# Epithelial membrane protein 3 (Emp3) in Mus musculus

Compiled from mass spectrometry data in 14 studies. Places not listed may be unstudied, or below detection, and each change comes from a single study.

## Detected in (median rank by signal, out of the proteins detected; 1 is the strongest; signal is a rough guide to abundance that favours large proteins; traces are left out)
  spleen	rank 2400 of 8600 (3 studies, 1800 to 2600)
  epididymal white adipose tissue	rank 2100 of 6700 (2 studies, 2000 to 2200)
  bone marrow-derived macrophages	rank 3200 of 6300 (3 studies, 350 to 4100)
  skeletal muscle	rank 3600 of 7500 (2 studies, 3100 to 4200)
  liver	rank 4900 of 7800 (3 studies, 540 to 4900)

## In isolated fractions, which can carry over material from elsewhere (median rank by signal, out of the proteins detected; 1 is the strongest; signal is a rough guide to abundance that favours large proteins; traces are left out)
  testis, extracellular vesicles	rank 120 of 500 (1 study)

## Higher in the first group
  activated vs naive [primary B cells from mouse lymph nodes]: quantified only in Activated control (n=3)
  liver-specific Uox knockout vs control [kidney of mice with hepatocyte-specific Uox deletion and control mice]: 2.1x (n=6)
  8 weeks vs 4 weeks of age [spleen of C57BL/6J mice]: 1.5x (n=10)
  fluvastatin pre-treatment vs none, both LPS + IL-4 in normal medium [splenic B cells from adult C57BL/6J mice]: 2.4x (n=4)

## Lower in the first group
  CD3/CD28 activation for 24 h vs non-stimulated, empty vector [primary CD4+ T cells from mice transduced with an empty vector]: 1.6x (n=4)
  CD3/CD28 activation for 48 h vs non-stimulated, empty vector [primary CD4+ T cells from mice transduced with an empty vector]: 2.6x (n=4)
  4 weeks vs 1 week of age [kidney of C57BL/6J mice]: 2.4x (n=10)
  cold (5 °C) vs thermoneutral (30 °C), 3 weeks [subcutaneous white adipose tissue of male C57BL/6J mice]: 1.5x (n=5)